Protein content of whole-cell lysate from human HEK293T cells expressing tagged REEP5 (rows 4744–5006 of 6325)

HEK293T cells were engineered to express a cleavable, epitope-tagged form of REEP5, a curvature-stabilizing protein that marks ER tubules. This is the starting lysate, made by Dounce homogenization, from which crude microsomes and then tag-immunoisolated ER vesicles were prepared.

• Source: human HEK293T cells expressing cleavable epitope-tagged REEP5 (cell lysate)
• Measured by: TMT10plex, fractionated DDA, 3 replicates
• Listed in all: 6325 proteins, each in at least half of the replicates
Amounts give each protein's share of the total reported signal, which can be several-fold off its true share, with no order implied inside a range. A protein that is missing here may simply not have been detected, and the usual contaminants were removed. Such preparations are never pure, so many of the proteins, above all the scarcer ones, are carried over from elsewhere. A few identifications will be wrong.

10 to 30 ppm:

| gene name | name | annotated in |
| --- | --- | --- |
| ABI2 | Abl interactor 2 | cytoplasm and nucleus |
| AP5Z1 | AP-5 complex subunit zeta-1 | cytoplasm and nucleus |
| ARPC5L | Actin-related protein 2/3 complex subunit 5-like protein | cytoplasm and cytoskeleton |
| BLTP2 | Bridge-like lipid transfer protein family member 2 | cell membrane and endoplasmic reticulum |
| BRK1 | Protein BRICK1 | cytoplasm and cytoskeleton |
| CARS2 | Probable cysteine--tRNA ligase, mitochondrial | mitochondrion |
| EPHA7 | Ephrin type-A receptor 7 | cell membrane |
| N4BP2L2 | NEDD4-binding protein 2-like 2 |  |
| NAAA | N-acylethanolamine-hydrolyzing acid amidase | lysosome and membrane |
| NSMCE3 | Non-structural maintenance of chromosomes element 3 homolog | cytoplasm and nucleus |
| RPS19BP1 | Active regulator of SIRT1 | nucleus and nucleolus |
| SCAMP4 | Secretory carrier-associated membrane protein 4 | membrane |

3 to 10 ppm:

| symbol | protein | annotated in |
| --- | --- | --- |
| ABCC10 | ATP-binding cassette sub-family C member 10 | cell membrane and basolateral cell membrane |
| ACVR1B | Activin receptor type-1B | cell membrane |
| AFAP1 | Actin filament-associated protein 1 | cytoplasm and cytoskeleton |
| AGO3 | Protein argonaute-3 | cytoplasm and p-body |
| AGRN | Agrin | secreted and extracellular space |
| AKT1 | RAC-alpha serine/threonine-protein kinase | cytoplasm and nucleus |
| ANKRD40 | Ankyrin repeat domain-containing protein 40 |  |
| ANKRD46 | Ankyrin repeat domain-containing protein 46 | membrane |
| ANXA1 | Annexin A1 | nucleus and cytoplasm |
| APAF1 | Apoptotic protease-activating factor 1 | cytoplasm |
| ARG2 | Arginase-2, mitochondrial | mitochondrion |
| ARHGAP10 | Rho GTPase-activating protein 10 | cytoplasm and perinuclear region |
| ARL10 | ADP-ribosylation factor-like protein 10 |  |
| ARL13B | ADP-ribosylation factor-like protein 13B | cell projection and cilium membrane |
| ATP9A | Probable phospholipid-transporting ATPase IIA | early endosome membrane and recycling endosome membrane |
| B3GALNT2 | UDP-GalNAc:beta-1,3-N-acetylgalactosaminyltransferase 2 | Golgi and endoplasmic reticulum |
| BACE1 | Beta-secretase 1 | cell membrane and Golgi |
| BAP1 | Ubiquitin carboxyl-terminal hydrolase BAP1 | cytoplasm and nucleus |
| BARD1 | BRCA1-associated RING domain protein 1 | nucleus |
| BCL9 | B-cell CLL/lymphoma 9 protein | nucleus |
| BDP1 | Transcription factor TFIIIB component B'' homolog | nucleus |
| BECN1 | Beclin-1 | cytoplasm and Golgi |
| BRD1 | Bromodomain-containing protein 1 | nucleus and chromosome |
| BUD23 | 18S rRNA (guanine-N(7))-methyltransferase | nucleus and nucleoplasm |
| C15orf39 | Uncharacterized protein C15orf39 |  |
| C2orf49 | Ashwin | nucleus |
| C9orf72 | Guanine nucleotide exchange factor C9orf72 | cytoplasm and nucleus |
| CALCOCO2 | Calcium-binding and coiled-coil domain-containing protein 2 | cytoplasm and perinuclear region |
| CAMKV | CaM kinase-like vesicle-associated protein | cell membrane and cytoplasmic vesicle membrane |
| CARNMT1 | Carnosine N-methyltransferase | cytoplasm and cytosol |
| CBX4 | E3 SUMO-protein ligase CBX4 | nucleus |
| CCDC136 | Coiled-coil domain-containing protein 136 | cytoplasmic vesicle and secretory vesicle |
| CCDC144CP | Putative coiled-coil domain-containing protein 144C |  |
| CCDC25 | Coiled-coil domain-containing protein 25 | cell membrane and endomembrane system |
| CCDC88C | Protein Daple | cytoplasm and cell junction |
| CCDC97 | Coiled-coil domain-containing protein 97 | nucleus |
| CD276 | CD276 antigen | membrane |
| CDC45 | Cell division control protein 45 homolog | nucleus and chromosome |
| CEP112 | Centrosomal protein of 112 kDa | cytoplasm and cytoskeleton |
| CEP152 | Centrosomal protein of 152 kDa | cytoplasm and cytoskeleton |
| CHMP1A | Charged multivesicular body protein 1a | cytoplasm and endosome membrane |
| CHMP2B | Charged multivesicular body protein 2b | cytoplasm and cytosol |
| CHPF2 | Chondroitin sulfate glucuronyltransferase | Golgi |
| CIAO3 | Cytosolic iron-sulfur assembly component 3 |  |
| CLK1 | Dual specificity protein kinase CLK1 | nucleus |
| CNK3/IPCEF1 | CNK3/IPCEF1 fusion protein |  |
| COA7 | Cytochrome c oxidase assembly factor 7 | mitochondrion |
| CST3 | Cystatin-C | secreted |
| DAPK3 | Death-associated protein kinase 3 | nucleus and pml body |
| DCAF13 | DDB1- and CUL4-associated factor 13 | nucleus and nucleolus |
| DCAF5 | DDB1- and CUL4-associated factor 5 |  |
| DDR1 | Epithelial discoidin domain-containing receptor 1 | cell membrane and secreted |
| DDX59 | Probable ATP-dependent RNA helicase DDX59 | cytoplasm and nucleus |
| DNAJB5 | DnaJ homolog subfamily B member 5 |  |
| DOHH | Deoxyhypusine hydroxylase |  |
| DPY19L3 | Protein C-mannosyl-transferase DPY19L3 | endoplasmic reticulum |
| DUS2 | tRNA-dihydrouridine(20) synthase [NAD(P)+]-like | cytoplasm and endoplasmic reticulum |
| DYNC1LI2 | Cytoplasmic dynein 1 light intermediate chain 2 | cytoplasm and cytoskeleton |
| DYNC2I1 | Cytoplasmic dynein 2 intermediate chain 1 | cell projection and cilium |
| ECI2 | Enoyl-CoA delta isomerase 2 | mitochondrion and peroxisome |
| ELMO1 | Engulfment and cell motility protein 1 | cytoplasm and cell membrane |
| EMILIN3 | EMILIN-3 | secreted and extracellular space |
| EML3 | Echinoderm microtubule-associated protein-like 3 | cytoplasm and cytoskeleton |
| EPC1 | Enhancer of polycomb homolog 1 | nucleus and cytoplasm |
| EPHA4 | Ephrin type-A receptor 4 | cell membrane and cell projection |
| ERAL1 | GTPase Era, mitochondrial | mitochondrion |
| EXO1 | Exonuclease 1 | nucleus |
| EXOSC5 | Exosome complex component RRP46 | nucleus and nucleolus |
| FAM234A | Protein FAM234A | membrane |
| FIG4 | Polyphosphoinositide phosphatase | endosome membrane |
| FLRT3 | Leucine-rich repeat transmembrane protein FLRT3 | cell membrane and presynaptic cell membrane |
| FLT4 | Vascular endothelial growth factor receptor 3 | cell membrane and cytoplasm |
| G2E3 | G2/M phase-specific E3 ubiquitin-protein ligase | nucleus and nucleolus |
| GALE | UDP-glucose 4-epimerase |  |
| GALK2 | N-acetylgalactosamine kinase |  |
| GGA3 | ADP-ribosylation factor-binding protein GGA3 | Golgi and endosome membrane |
| GID8 | Glucose-induced degradation protein 8 homolog | cytoplasm and nucleus |
| GPKOW | G-patch domain and KOW motifs-containing protein | nucleus |
| GRAMD1A | Protein Aster-A | endoplasmic reticulum and cell membrane |
| GTF2IRD1 | General transcription factor II-I repeat domain-containing protein 1 | nucleus |
| HDAC4 | Histone deacetylase 4 | nucleus and cytoplasm |
| HERPUD2 | Homocysteine-responsive endoplasmic reticulum-resident ubiquitin-like domain member 2 protein | membrane |
| HHIP | Hedgehog-interacting protein | cell membrane and secreted |
| HLA-E | HLA class I histocompatibility antigen, alpha chain E | cell membrane and Golgi |
| HMGN1 | Non-histone chromosomal protein HMG-14 | nucleus and cytoplasm |
| HSPBAP1 | HSPB1-associated protein 1 | cytoplasm |
| IL6ST | Interleukin-6 receptor subunit beta | cell membrane and secreted |
| ING3 | Inhibitor of growth protein 3 | nucleus |
| INTS12 | Integrator complex subunit 12 | nucleus |
| INTS2 | Integrator complex subunit 2 | nucleus and cytoplasm |
| IRAK1 | Interleukin-1 receptor-associated kinase 1 | cytoplasm and nucleus |
| ITGA5 | Integrin alpha-5 | cell membrane and cell junction |
| ITPK1 | Inositol-tetrakisphosphate 1-kinase |  |
| ITPKA | Inositol-trisphosphate 3-kinase A | cytoplasm and cytoskeleton |
| IWS1 | Protein IWS1 homolog | nucleus |
| KANSL3 | KAT8 regulatory NSL complex subunit 3 | nucleus and mitochondrion |
| KIAA1549 | UPF0606 protein KIAA1549 | membrane and cell projection |
| KIF13B | Kinesin-like protein KIF13B | cytoplasm and cytoskeleton |
| KIF18B | Kinesin-like protein KIF18B | nucleus and cytoplasm |
| KIF22 | Kinesin-like protein KIF22 | nucleus and cytoplasm |
| KIFAP3 | Kinesin-associated protein 3 |  |
| KTI12 | Protein KTI12 homolog |  |
| LAMP2 | Lysosome-associated membrane glycoprotein 2 | lysosome and endosome membrane |
| LDLR | Low-density lipoprotein receptor | cell membrane and membrane |
| LGMN | Legumain | lysosome |
| LOX | Protein-lysine 6-oxidase | secreted and extracellular space |
| LRP2 | Low-density lipoprotein receptor-related protein 2 | apical cell membrane and endosome lumen |
| LZTR1 | Leucine-zipper-like transcriptional regulator 1 | endomembrane system and recycling endosome |
| MAGED4 | Melanoma-associated antigen D4 |  |
| MAIP1 | m-AAA protease-interacting protein 1, mitochondrial | mitochondrion |
| MAN1A2 | Mannosyl-oligosaccharide 1,2-alpha-mannosidase IB | Golgi |
| MAP2K4 | Dual specificity mitogen-activated protein kinase kinase 4 | cytoplasm and nucleus |
| MAP2K6 | Dual specificity mitogen-activated protein kinase kinase 6 | nucleus and cytoplasm |
| MAP3K6 | Mitogen-activated protein kinase kinase kinase 6 |  |
| MBLAC2 | Acyl-coenzyme A thioesterase MBLAC2 | endoplasmic reticulum and cell membrane |
| MCAM | Cell surface glycoprotein MUC18 | membrane |
| MCC | Colorectal mutant cancer protein | cell membrane and cell projection |
| MED15 | Mediator of RNA polymerase II transcription subunit 15 | cytoplasm and nucleus |
| MED24 | Mediator of RNA polymerase II transcription subunit 24 | nucleus |
| MERTK | Tyrosine-protein kinase Mer | cell membrane |
| MET | Hepatocyte growth factor receptor | membrane and secreted |
| MEX3A | RNA-binding protein MEX3A | cytoplasm and nucleus |
| MEX3B | RNA-binding protein MEX3B | nucleus and cytoplasm |
| MEX3D | RNA-binding protein MEX3D | cytoplasm and nucleus |
| MIEN1 | Migration and invasion enhancer 1 | cytoplasm and cytosol |
| MRFAP1 | MORF4 family-associated protein 1 | nucleus and cytoplasm |
| MRPL4 | Large ribosomal subunit protein uL4m | mitochondrion |
| MSL3 | MSL complex subunit 3 | nucleus |
| MTHFS | 5-formyltetrahydrofolate cyclo-ligase | cytoplasm |
| MTM1 | Myotubularin | cytoplasm and cell membrane |
| NARF | Nuclear prelamin A recognition factor | nucleus |
| NAXE | NAD(P)H-hydrate epimerase | mitochondrion and secreted |
| NDRG1 | Protein NDRG1 | cytoplasm and cytosol |
| NDUFAF1 | Complex I intermediate-associated protein 30, mitochondrial | mitochondrion |
| NEK7 | Serine/threonine-protein kinase Nek7 | nucleus and cytoplasm |
| NEO1 | Neogenin | cell membrane |
| NFAT5 | Nuclear factor of activated T-cells 5 | nucleus and cytoplasm |
| NPHP3 | Nephrocystin-3 | cell projection and cilium |
| NR3C1 | Glucocorticoid receptor | cytoplasm and nucleus |
| NUP42 | Nucleoporin NUP42 | nucleus and nuclear pore complex |
| OTUB2 | Ubiquitin thioesterase OTUB2 |  |
| OXR1 | Oxidation resistance protein 1 | mitochondrion |
| PACC1 | Proton-activated chloride channel | cell membrane |
| PARG | Poly(ADP-ribose) glycohydrolase | nucleus and cytoplasm |
| PARL | Presenilin-associated rhomboid-like protein, mitochondrial | mitochondrion and nucleus |
| PATJ | InaD-like protein | cell junction and tight junction |
| PCDH7 | Protocadherin-7 | cell membrane |
| PDZRN3 | E3 ubiquitin-protein ligase PDZRN3 | synapse and cytoplasm |
| PEDS1 | Plasmanylethanolamine desaturase 1 | endoplasmic reticulum |
| PEX10 | Peroxisome biogenesis factor 10 | peroxisome |
| PFKFB4 | 6-phosphofructo-2-kinase/fructose-2,6-bisphosphatase 4 |  |
| PHF12 | PHD finger protein 12 | nucleus |
| PHF20L1 | PHD finger protein 20-like protein 1 | nucleus |
| PJA1 | E3 ubiquitin-protein ligase Praja-1 |  |
| PJA2 | E3 ubiquitin-protein ligase Praja-2 | cytoplasm and cell membrane |
| PLPBP | Pyridoxal phosphate homeostasis protein |  |
| POLR3E | DNA-directed RNA polymerase III subunit RPC5 | nucleus |
| POLR3F | DNA-directed RNA polymerase III subunit RPC6 | nucleus |
| POMGNT2 | Protein O-linked-mannose beta-1,4-N-acetylglucosaminyltransferase 2 | endoplasmic reticulum |
| PPP1R13L | RelA-associated inhibitor | cytoplasm and nucleus |
| PPRC1 | Peroxisome proliferator-activated receptor gamma coactivator-related protein 1 | nucleus |
| PTAR1 | Protein prenyltransferase alpha subunit repeat-containing protein 1 |  |
| PTGR2 | Prostaglandin reductase 2 | cytoplasm |
| PTGR3 | Prostaglandin reductase 3 | peroxisome |
| PTRHD1 | Putative peptidyl-tRNA hydrolase PTRHD1 |  |
| PURB | Transcriptional regulator protein Pur-beta | nucleus |
| PUSL1 | tRNA pseudouridine synthase-like 1 |  |
| RAB11FIP2 | Rab11 family-interacting protein 2 | cell projection and phagocytic cup |
| RAB11FIP5 | Rab11 family-interacting protein 5 | cytoplasm and recycling endosome membrane |
| RAB31 | Ras-related protein Rab-31 | Golgi and early endosome |
| RAD51AP1 | RAD51-associated protein 1 | chromosome and nucleus |
| RAD54B | DNA repair and recombination protein RAD54B | nucleus |
| RAPH1 | Ras-associated and pleckstrin homology domains-containing protein 1 | cell membrane and cell projection |
| RASA1 | Ras GTPase-activating protein 1 | cytoplasm |
| RCC1L | RCC1-like G exchanging factor-like protein | mitochondrion |
| RGS10 | Regulator of G-protein signaling 10 | cytoplasm and cytosol |
| RNASEH1 | Ribonuclease H1 | cytoplasm |
| RNF130 | E3 ubiquitin-protein ligase RNF130 | membrane and cytoplasm |
| RPF1 | Ribosome production factor 1 | nucleus and nucleolus |
| RPL37A | Large ribosomal subunit protein eL43 | cytoplasm |
| RPP38 | Ribonuclease P protein subunit p38 | nucleus and nucleolus |
| RRP7A | Ribosomal RNA-processing protein 7 homolog A | nucleus and nucleolus |
| RSF1 | Remodeling and spacing factor 1 | nucleus |
| SASH1 | SAM and SH3 domain-containing protein 1 | cytoplasm |
| SAYSD1 | SAYSvFN domain-containing protein 1 | endoplasmic reticulum and cytoplasmic vesicle membrane |
| SBNO1 | Protein strawberry notch homolog 1 | nucleus |
| SCARB1 | Scavenger receptor class B member 1 | cell membrane and membrane |
| SCLY | Selenocysteine lyase | cytoplasm and cytosol |
| SDC2 | Syndecan-2 | membrane |
| SDC4 | Syndecan-4 | membrane and secreted |
| SEC11C | Signal peptidase complex catalytic subunit SEC11C | endoplasmic reticulum |
| SECISBP2 | Selenocysteine insertion sequence-binding protein 2 | nucleus and mitochondrion |
| SEMA6A | Semaphorin-6A | cell membrane |
| SLC30A1 | Proton-coupled zinc antiporter SLC30A1 | cell membrane and basolateral cell membrane |
| SLC35E1 | Solute carrier family 35 member E1 | membrane |
| SLC41A3 | Solute carrier family 41 member 3 | mitochondrion |
| SMG7 | Nonsense-mediated mRNA decay factor SMG7 | cytoplasm and nucleus |
| SMURF2 | E3 ubiquitin-protein ligase SMURF2 | nucleus and cytoplasm |
| SNF8 | Vacuolar-sorting protein SNF8 | cytoplasm and endosome membrane |
| SORT1 | Sortilin | Golgi and endosome membrane |
| SOWAHC | Ankyrin repeat domain-containing protein SOWAHC |  |
| SPNS1 | Protein spinster homolog 1 | lysosome and mitochondrion |
| SPR | Sepiapterin reductase | cytoplasm |
| SPRY1 | Protein sprouty homolog 1 | cytoplasm and membrane |
| SPRYD7 | SPRY domain-containing protein 7 |  |
| SSBP3 | Single-stranded DNA-binding protein 3 | nucleus |
| ST7 | Suppressor of tumorigenicity 7 protein | membrane |
| STMN3 | Stathmin-3 | Golgi and cell projection |
| SURF4 | Surfeit locus protein 4 | endoplasmic reticulum and Golgi |
| SVIL | Supervillin | cell membrane and cytoplasm |
| SYDE2 | Rho GTPase-activating protein SYDE2 |  |
| TAF1 | Transcription initiation factor TFIID subunit 1 | nucleus |
| TAF1A | TATA box-binding protein-associated factor RNA polymerase I subunit A | nucleus and nucleolus |
| TAF4 | Transcription initiation factor TFIID subunit 4 | nucleus |
| TAF6 | Transcription initiation factor TFIID subunit 6 | nucleus |
| TGS1 | Trimethylguanosine synthase | cytoplasm and nucleus |
| TMCC1 | Transmembrane and coiled-coil domains protein 1 | endoplasmic reticulum |
| TMEM106B | Transmembrane protein 106B | late endosome membrane and lysosome |
| TNFAIP1 | BTB/POZ domain-containing adapter for CUL3-mediated RhoA degradation protein 2 | cytoplasm and nucleus |
| TRAF2 | TNF receptor-associated factor 2 | cytoplasm |
| TRAFD1 | TRAF-type zinc finger domain-containing protein 1 |  |
| TRIM3 | Tripartite motif-containing protein 3 | cytoplasm and early endosome |
| TRIM59 | Tripartite motif-containing protein 59 | endoplasmic reticulum |
| TRIM71 | E3 ubiquitin-protein ligase TRIM71 | cytoplasm and p-body |
| TRMT13 | tRNA:m(4)X modification enzyme TRM13 homolog |  |
| TTI2 | TELO2-interacting protein 2 |  |
| TUBGCP4 | Gamma-tubulin complex component 4 | cytoplasm and cytoskeleton |
| TUBGCP5 | Gamma-tubulin complex component 5 | cytoplasm and cytoskeleton |
| TULP3 | Tubby-related protein 3 | nucleus and cell membrane |
| TXNDC15 | Thioredoxin domain-containing protein 15 | cell projection and cilium membrane |
| UBP1 | Upstream-binding protein 1 | nucleus |
| UPF3A | Regulator of nonsense transcripts 3A | nucleus and cytoplasm |
| VARS2 | Valine--tRNA ligase, mitochondrial | mitochondrion |
| WDR83 | WD repeat domain-containing protein 83 | cytoplasm and lysosome |
| WDR91 | WD repeat-containing protein 91 | early endosome membrane and late endosome membrane |
| XPR1 | Solute carrier family 53 member 1 | cell membrane |
| XYLB | Xylulose kinase |  |
| ZBTB10 | Zinc finger and BTB domain-containing protein 10 | nucleus |
| ZBTB9 | Zinc finger and BTB domain-containing protein 9 | nucleus |
| ZDHHC17 | Palmitoyltransferase ZDHHC17 | Golgi and cytoplasmic vesicle membrane |
| ZFHX3 | Zinc finger homeobox protein 3 | nucleus and cytoplasm |
| ZFYVE9 | Zinc finger FYVE domain-containing protein 9 | cytoplasm and early endosome membrane |
| ZGPAT | Zinc finger CCCH-type with G patch domain-containing protein | nucleus |
| ZMIZ2 | Zinc finger MIZ domain-containing protein 2 | nucleus |
| ZNF267 | Zinc finger protein 267 | nucleus |
| ZNF468 | Zinc finger protein 468 | nucleus |
| ZNF728 | Zinc finger protein 728 |  |
| ZNF830 | Zinc finger protein 830 | nucleus and chromosome |
| ZNF845 | Zinc finger protein 845 | nucleus |
| ZNF92 | Zinc finger protein 92 | nucleus |
| ZSCAN31 | Zinc finger and SCAN domain-containing protein 31 | nucleus |